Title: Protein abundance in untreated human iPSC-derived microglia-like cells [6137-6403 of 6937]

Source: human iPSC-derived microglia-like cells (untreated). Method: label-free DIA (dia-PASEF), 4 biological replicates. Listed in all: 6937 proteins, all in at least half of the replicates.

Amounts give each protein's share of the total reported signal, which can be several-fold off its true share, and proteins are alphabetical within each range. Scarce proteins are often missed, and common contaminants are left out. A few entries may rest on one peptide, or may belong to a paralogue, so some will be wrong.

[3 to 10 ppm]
Lactosylceramide 4-alpha-galactosyltransferase (A4GALT) [Q9NPC4]; Protein Abitram (ABITRAM) [Q9NX38]; Tyrosine-protein kinase ABL1 (ABL1) [P00519]; BRCA1-A complex subunit Abraxas 1 (ABRAXAS1) [Q6UWZ7]; Long-chain specific acyl-CoA dehydrogenase, mitochondrial (ACADL) [P28330]; Actin-related protein 8 (ACTR8) [Q9H981]; Adhesion G-protein coupled receptor G5 (ADGRG5) [Q8IZF4]; Activity-dependent neuroprotector homeobox protein 2 (ADNP2) [Q6IQ32]; Kynurenine formamidase (AFMID) [Q63HM1]; 1-acyl-sn-glycerol-3-phosphate acyltransferase delta (AGPAT4) [Q9NRZ5]; A-kinase anchor protein 11 (AKAP11) [Q9UKA4]; 5-aminolevulinate synthase, non-specific, mitochondrial (ALAS1) [P13196]; Alsin (ALS2) [Q96Q42]; Activating molecule in BECN1-regulated autophagy protein 1 (AMBRA1) [Q9C0C7]; Ankyrin repeat domain-containing protein 22 (ANKRD22) [Q5VYY1]; Ankyrin repeat domain-containing protein 27 (ANKRD27) [Q96NW4]; Anthrax toxin receptor 2 (ANTXR2) [P58335].
ADP-ribosylation factor-related protein 1 (ARFRP1) [Q13795]; Rho GTPase-activating protein 22 (ARHGAP22) [Q7Z5H3]; Arf-GAP with SH3 domain, ANK repeat and PH domain-containing protein 3 (ASAP3) [Q8TDY4]; Histone chaperone ASF1A (ASF1A) [Q9Y294]; Activating transcription factor 7-interacting protein 1 (ATF7IP) [Q6VMQ6]; Mitochondrial inner membrane protease ATP23 homolog (ATP23) [Q9Y6H3]; Attractin (ATRN) [O75882]; Bromodomain adjacent to zinc finger domain protein 2A (BAZ2A) [Q9UIF9]; Biorientation of chromosomes in cell division protein 1-like 1 (BOD1L1) [Q8NFC6]; Bromodomain-containing protein 7 (BRD7) [Q9NPI1]; Bromodomain-containing protein 8 (BRD8) [Q9H0E9]; Uncharacterized protein C19orf47 (C19orf47) [Q8N9M1]; Uncharacterized protein C3orf38 (C3orf38) [Q5JPI3]; Uncharacterized protein C6orf47 (C6orf47) [O95873]; CDK5 and ABL1 enzyme substrate 1 (CABLES1) [Q8TDN4]; Calcium-binding and coiled-coil domain-containing protein 1 (CALCOCO1) [Q9P1Z2]; Cytosolic arginine sensor for mTORC1 subunit 1 (CASTOR1) [Q8WTX7].
Chromobox protein homolog 8 (CBX8) [Q9HC52]; Centrosomal protein CCDC61 (CCDC61) [Q9Y6R9]; CDC42 small effector protein 1 (CDC42SE1) [Q9NRR8]; Cyclin-dependent kinase 12 (CDK12) [Q9NYV4]; Cyclin-dependent kinase 16 (CDK16) [Q00536]; Cyclin-dependent kinase 17 (CDK17) [Q00537]; Cerebellar degeneration-related protein 2-like (CDR2L) [Q86X02]; Centrosomal AT-AC splicing factor (CENATAC) [Q86UT8]; CASP8 and FADD-like apoptosis regulator (CFLAR) [O15519]; Chondroitin sulfate synthase 1 (CHSY1) [Q86X52]; Collagen alpha-1(XIV) chain (COL14A1) [Q05707]; Casein kinase I isoform gamma-1 (CSNK1G1) [Q9HCP0]; CBP80/20-dependent translation initiation factor (CTIF) [O43310]; Cytoplasmic tRNA 2-thiolation protein 2 (CTU2) [Q2VPK5]; DDB1- and CUL4-associated factor 6 (DCAF6) [Q58WW2]; ATP-dependent DNA helicase DDX31 (DDX31) [Q9H8H2]; Protein DENND6A (DENND6A) [Q8IWF6].
Probable ATP-dependent RNA helicase DHX35 (DHX35) [Q9H5Z1]; 2-(3-amino-3-carboxypropyl)histidine synthase subunit 1 (DPH1) [Q9BZG8]; 2-(3-amino-3-carboxypropyl)histidine synthase subunit 2 (DPH2) [Q9BQC3]; Evolutionarily conserved signaling intermediate in Toll pathway, mitochondrial (ECSIT) [Q9BQ95]; Probable RNA-binding protein EIF1AD (EIF1AD) [Q8N9N8]; Elongator complex protein 6 (ELP6) [Q0PNE2]; BRCA2-interacting transcriptional repressor EMSY (EMSY) [Q7Z589]; Endonuclease domain-containing 1 protein (ENDOD1) [O94919]; Enhancer of polycomb homolog 1 (EPC1) [Q9H2F5]; DNA excision repair protein ERCC-1 (ERCC1) [P07992]; ETS translocation variant 3 (ETV3) [P41162]; Acyl-CoA 6-desaturase (FADS2) [O95864]; Protein FAM210B, mitochondrial (FAM210B) [Q96KR6]; Fanconi anemia group G protein (FANCG) [O15287]; FAST kinase domain-containing protein 2, mitochondrial (FASTKD2) [Q9NYY8]; F-box/LRR-repeat protein 15 (FBXL15) [Q9H469]; F-box/LRR-repeat protein 3 (FBXL3) [Q9UKT7].
F-box only protein 30 (FBXO30) [Q8TB52]; F-box only protein 38 (FBXO38) [Q6PIJ6]; F-box only protein 6 (FBXO6) [Q9NRD1]; F-box only protein 9 (FBXO9) [Q9UK97]; Fasciculation and elongation protein zeta-2 (FEZ2) [Q9UHY8]; FHF complex subunit HOOK-interacting protein 1B (FHIP1B) [Q8N612]; FHF complex subunit HOOK-interacting protein 2B (FHIP2B) [Q86V87]; Forkhead box protein K2 (FOXK2) [Q01167]; GRB2-associated-binding protein 1 (GAB1) [Q13480]; GRB2-associated-binding protein 3 (GAB3) [Q8WWW8]; Polypeptide N-acetylgalactosaminyltransferase 3 (GALNT3) [Q14435]; Glutamyl-tRNA(Gln) amidotransferase subunit C, mitochondrial (GATC) [O43716]; Glucocorticoid-induced transcript 1 protein (GLCCI1) [Q86VQ1]; Guanine nucleotide-binding protein G(I)/G(S)/G(O) subunit gamma-10 (GNG10) [P50151]; Golgin subfamily A member 4 (GOLGA4) [Q13439]; G patch domain-containing protein 8 (GPATCH8) [Q9UKJ3]; Protein Aster-A (GRAMD1A) [Q96CP6].
Very-long-chain (3R)-3-hydroxyacyl-CoA dehydratase 4 (HACD4) [Q5VWC8]; HAUS augmin-like complex subunit 5 (HAUS5) [O94927]; BLOC-3 complex member HPS1 (HPS1) [Q92902]; Antiviral innate immune response effector IFIT1 (IFIT1) [P09914]; Interferon gamma receptor 1 (IFNGR1) [P15260]; Interferon-related developmental regulator 2 (IFRD2) [Q12894]; Insulin-like growth factor 2 mRNA-binding protein 2 (IGF2BP2) [Q9Y6M1]; Interleukin-17 receptor A (IL17RA) [Q96F46]; INO80 complex subunit B (INO80B) [Q9C086]; Integrator complex subunit 14 (INTS14) [Q96SY0]; Iron-sulfur cluster assembly 1 homolog, mitochondrial (ISCA1) [Q9BUE6]; T-cell immunomodulatory protein (ITFG1) [Q8TB96]; Integral membrane protein 2C (ITM2C) [Q9NQX7]; Tyrosine-protein kinase JAK3 (JAK3) [P52333]; Histone acetyltransferase KAT7 (KAT7) [O95251]; Lysine-specific demethylase 4B (KDM4B) [O94953]; Lysine-specific demethylase 5A (KDM5A) [P29375].
Bifunctional peptidase and arginyl-hydroxylase JMJD5 (KDM8) [Q8N371]; Kinesin-like protein KIF23 (KIF23) [Q02241]; Kelch-like protein 11 (KLHL11) [Q9NVR0]; Kelch-like protein 15 (KLHL15) [Q96M94]; Kelch-like protein 6 (KLHL6) [Q8WZ60]; LINE-1 type transposase domain-containing protein 1 (L1TD1) [Q5T7N2]; Lymphocyte activation gene 3 protein (LAG3) [P18627]; Galectin-3-binding protein (LGALS3BP) [Q08380]; LIM domain kinase 2 (LIMK2) [P53671]; Lipase maturation factor 1 (LMF1) [Q96S06]; Leucine-rich repeat-containing protein 14 (LRRC14) [Q15048]; Protein LSM14 homolog B (LSM14B) [Q9BX40]; Alpha-mannosidase 2x (MAN2A2) [P49641]; Dual specificity mitogen-activated protein kinase kinase 5 (MAP2K5) [Q13163]; E3 ubiquitin-protein ligase MARCHF1 (MARCHF1) [Q8TCQ1]; Meiosis regulator and mRNA stability factor 1 (MARF1) [Q9Y4F3]; Methyl-CpG-binding domain protein 2 (MBD2) [Q9UBB5].
Muscleblind-like protein 2 (MBNL2) [Q5VZF2]; Mediator of RNA polymerase II transcription subunit 16 (MED16) [Q9Y2X0]; Methionine aminopeptidase 1D, mitochondrial (METAP1D) [Q6UB28]; Meteorin-like protein (METRNL) [Q641Q3]; 12S rRNA N(4)-cytidine methyltransferase METTL15 (METTL15) [A6NJ78]; Protein N-lysine methyltransferase METTL21A (METTL21A) [Q8WXB1]; tRNA N(3)-cytidine methyltransferase METTL2B (METTL2B) [Q6P1Q9]; Major facilitator superfamily domain-containing protein 8 (MFSD8) [Q8NHS3]; E3 ubiquitin-protein ligase MGRN1 (MGRN1) [O60291]; Multiple inositol polyphosphate phosphatase 1 (MINPP1) [Q9UNW1]; Myelin protein zero-like protein 2 (MPZL2) [O60487]; Large ribosomal subunit protein bL32m (MRPL32) [Q9BYC8]; Magnesium transporter MRS2 homolog, mitochondrial (MRS2) [Q9HD23]; Metal-response element-binding transcription factor 2 (MTF2) [Q9Y483]; 5-taurinomethyluridine-[tRNA] synthase subunit MTO1, mitochondrial (MTO1) [Q9Y2Z2]; Methionine synthase reductase (MTRR) [Q9UBK8]; Neuron navigator 1 (NAV1) [Q8NEY1].
Sialidase-3 (NEU3) [Q9UQ49]; Neuralized-like protein 4 (NEURL4) [Q96JN8]; NFATC2-interacting protein (NFATC2IP) [Q8NCF5]; NF-kappa-B inhibitor-like protein 1 (NFKBIL1) [Q9UBC1]; Neuroguidin (NGDN) [Q8NEJ9]; Non-homologous end-joining factor 1 (NHEJ1) [Q9H9Q4]; Nucleolar MIF4G domain-containing protein 1 (NOM1) [Q5C9Z4]; GATOR1 complex protein NPRL3 (NPRL3) [Q12980]; Histone-lysine N-methyltransferase NSD3 (NSD3) [Q9BZ95]; Protein N-terminal asparagine amidohydrolase (NTAN1) [Q96AB6]; 2-oxoglutarate and iron-dependent oxygenase domain-containing protein 3 (OGFOD3) [Q6PK18]; Oligophrenin-1 (OPHN1) [O60890]; Oxidoreductase NAD-binding domain-containing protein 1 (OXNAD1) [Q96HP4]; POZ-, AT hook-, and zinc finger-containing protein 1 (PATZ1) [Q9HBE1]; Programmed cell death protein 2 (PDCD2) [Q16342]; Programmed cell death protein 7 (PDCD7) [Q8N8D1]; Peroxisome assembly protein 12 (PEX12) [O00623].
Profilin-2 (PFN2) [P35080]; Polyhomeotic-like protein 2 (PHC2) [Q8IXK0]; PHD finger protein 20-like protein 1 (PHF20L1) [A8MW92]; PHD finger protein 23 (PHF23) [Q9BUL5]; Phosphatidylinositol 3-kinase regulatory subunit beta (PIK3R2) [O00459]; Plakophilin-1 (PKP1) [Q13835]; Pleckstrin homology domain-containing family O member 1 (PLEKHO1) [Q53GL0]; Phosphomannomutase 1 (PMM1) [Q92871]; Putative postmeiotic segregation increased 2-like protein 11 (PMS2P11) [Q13670]; Patatin-like phospholipase domain-containing protein 4 (PNPLA4) [P41247]; DNA polymerase alpha catalytic subunit (POLA1) [P09884]; DNA-directed RNA polymerase I subunit RPA43 (POLR1F) [Q3B726]; DNA-directed RNA polymerase II subunit RPB9 (POLR2I) [P36954]; DNA-directed RNA polymerase III subunit RPC6 (POLR3F) [Q9H1D9]; Protein O-mannose kinase (POMK) [Q9H5K3]; Ribonuclease P/MRP protein subunit POP5 (POP5) [Q969H6]; Protection of telomeres protein 1 (POT1) [Q9NUX5].
Peptidyl-prolyl cis-trans isomerase C (PPIC) [P45877]; Protein phosphatase 1D (PPM1D) [O15297]; Protein phosphatase 1M (PPM1M) [Q96MI6]; Protein phosphatase 1 regulatory subunit 3D (PPP1R3D) [O95685]; Serine/threonine-protein phosphatase 2A 56 kDa regulatory subunit beta isoform (PPP2R5B) [Q15173]; Proline-rich protein PRCC (PRCC) [Q92733]; Protein kinase C iota type (PRKCI) [P41743]; Protein arginine N-methyltransferase 3 (PRMT3) [O60678]; Pleiotrophin (PTN) [P21246]; Peroxisomal membrane protein 4 (PXMP4) [Q9Y6I8]; Pyridine nucleotide-disulfide oxidoreductase domain-containing protein 1 (PYROXD1) [Q8WU10]; Uncharacterized protein FLJ45252 (Q6ZSR9); Sulfhydryl oxidase 2 (QSOX2) [Q6ZRP7]; Rab11 family-interacting protein 1 (RAB11FIP1) [Q6WKZ4]; Ral GTPase-activating protein subunit alpha-1 (RALGAPA1) [Q6GYQ0]; Ran-binding protein 6 (RANBP6) [O60518]; RAS guanyl-releasing protein 4 (RASGRP4) [Q8TDF6].
RNA binding protein fox-1 homolog 1 (RBFOX1) [Q9NWB1]; Probable RNA-binding protein 23 (RBM23) [Q86U06]; RNA-binding protein 45 (RBM45) [Q8IUH3]; Roquin-1 (RC3H1) [Q5TC82]; Reticulocalbin-3 (RCN3) [Q96D15]; RELT-like protein 1 (RELL1) [Q8IUW5]; Ral guanine nucleotide dissociation stimulator-like 1 (RGL1) [Q9NZL6]; Regulator of G-protein signaling 18 (RGS18) [Q9NS28]; Ras and Rab interactor 1 (RIN1) [Q13671]; Non-secretory ribonuclease (RNASE2) [P10153]; E3 ubiquitin-protein ligase RNF166 (RNF166) [Q96A37]; Pseudouridylate synthase RPUSD2 (RPUSD2) [Q8IZ73]; RWD domain-containing protein 1 (RWDD1) [Q9H446]; Sacsin (SACS) [Q9NZJ4]; Protein-associating with the carboxyl-terminal domain of ezrin (SCYL3) [Q8IZE3]; Succinate dehydrogenase assembly factor 1, mitochondrial (SDHAF1) [A6NFY7]; Sentrin-specific protease 8 (SENP8) [Q96LD8].
Sestrin-2 (SESN2) [P58004]; SH2 domain-containing protein 3C (SH2D3C) [Q8N5H7]; Shiftless antiviral inhibitor of ribosomal frameshifting protein (SHFL) [Q9NUL5]; Excitatory amino acid transporter 1 (SLC1A3) [P43003]; Kidney mitochondrial carrier protein 1 (SLC25A30) [Q5SVS4]; Solute carrier family 35 member F2 (SLC35F2) [Q8IXU6]; Sodium bicarbonate cotransporter 3 (SLC4A7) [Q9Y6M7]; Stonin-2 (STON2) [Q8WXE9]; Sulfotransferase 1A2 (SULT1A2) [P50226]; Transcription factor SPT20 homolog (SUPT20H) [Q8NEM7]; Small vasohibin-binding protein (SVBP) [Q8N300]; Transcriptional adapter 1 (TADA1) [Q96BN2]; Transcriptional adapter 3 (TADA3) [O75528]; Transcription initiation factor TFIID subunit 7 (TAF7) [Q15545]; tRNA (guanosine(18)-2'-O)-methyltransferase TARBP1 (TARBP1) [Q13395]; TBC1 domain family member 22B (TBC1D22B) [Q9NU19]; TBC1 domain family member 9 (TBC1D9) [Q6ZT07].
Transforming growth factor beta regulator 1 (TBRG1) [Q3YBR2]; Transcription elongation factor A protein-like 4 (TCEAL4) [Q96EI5]; Tudor and KH domain-containing protein (TDRKH) [Q9Y2W6]; Terminal nucleotidyltransferase 5A (TENT5A) [Q96IP4]; 52 kDa repressor of the inhibitor of the protein kinase (THAP12) [O43422]; Transmembrane protein 222 (TMEM222) [Q9H0R3]; Transmembrane protein 242 (TMEM242) [Q9NWH2]; Transmembrane protein 268 (TMEM268) [Q5VZI3]; Transmembrane protein 41A (TMEM41A) [Q96HV5]; Tumor necrosis factor alpha-induced protein 3 (TNFAIP3) [P21580]; Tumor necrosis factor receptor superfamily member 1B (TNFRSF1B) [P20333]; TNF receptor-associated factor 1 (TRAF1) [Q13077]; Trafficking protein particle complex subunit 6A (TRAPPC6A) [O75865]; Pachytene checkpoint protein 2 homolog (TRIP13) [Q15645]; TSC22 domain family protein 4 (TSC22D4) [Q9Y3Q8]; Tetraspanin-33 (TSPAN33) [Q86UF1]; Tetratricopeptide repeat protein 5 (TTC5) [Q8N0Z6].
TELO2-interacting protein 1 homolog (TTI1) [O43156]; Speckle targeted PIP5K1A-regulated poly(A) polymerase (TUT1) [Q9H6E5]; Twinkle mtDNA helicase (TWNK) [Q96RR1]; Thioredoxin, mitochondrial (TXN2) [Q99757]; tRNA wybutosine-synthesizing protein 5 (TYW5) [A2RUC4]; Upstream-binding protein 1 (UBP1) [Q9NZI7]; Uridine-cytidine kinase 2 (UCK2) [Q9BZX2]; Protein unc-13 homolog B (UNC13B) [O14795]; Ubiquitin-related modifier 1 (URM1) [Q9BTM9]; Urocanate hydratase (UROC1) [Q96N76]; Ubiquitin carboxyl-terminal hydrolase 25 (USP25) [Q9UHP3]; Ubiquitin carboxyl-terminal hydrolase 38 (USP38) [Q8NB14]; U3 small nucleolar RNA-associated protein 14 homolog A (UTP14A) [Q9BVJ6]; rRNA-processing protein UTP23 homolog (UTP23) [Q9BRU9]; UDP-glucuronic acid decarboxylase 1 (UXS1) [Q8NBZ7]; Vesicle-associated membrane protein 3 (VAMP3) [Q15836]; Vacuolar protein sorting-associated protein 54 (VPS54) [Q9P1Q0].
WD repeat, SAM and U-box domain-containing protein 1 (WDSUB1) [Q8N9V3]; WD and tetratricopeptide repeats protein 1 (WDTC1) [Q8N5D0]; WW domain-containing oxidoreductase (WWOX) [Q9NZC7]; Endoribonuclease YbeY (YBEY) [P58557]; Ubiquitin thioesterase OTU1 (YOD1) [Q5VVQ6]; YTH domain-containing family protein 1 (YTHDF1) [Q9BYJ9]; Palmitoyltransferase ZDHHC5 (ZDHHC5) [Q9C0B5]; Protein zer-1 homolog (ZER1) [Q7Z7L7]; E3 SUMO-protein ligase ZNF451 (ZNF451) [Q9Y4E5]; Zinc finger protein 516 (ZNF516) [Q92618]; Zinc finger protein 574 (ZNF574) [Q6ZN55]; Zinc finger protein 593 (ZNF593) [O00488].